# XP_023482390.1 – 14-3-3 protein beta/alpha in Equus caballus

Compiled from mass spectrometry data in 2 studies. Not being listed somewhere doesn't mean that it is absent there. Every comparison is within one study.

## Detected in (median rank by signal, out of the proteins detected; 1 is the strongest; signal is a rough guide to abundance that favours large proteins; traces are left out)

conceptus: no. 220 of 730 (1 study)

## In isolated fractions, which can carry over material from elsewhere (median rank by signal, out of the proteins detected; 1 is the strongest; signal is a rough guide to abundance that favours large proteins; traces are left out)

uterine fluid, extracellular vesicles: no. 160 of 950 (1 study)

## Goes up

day 12 vs day 10 of gestation, in embryos of light-breed mares: 1.8-fold (n=5)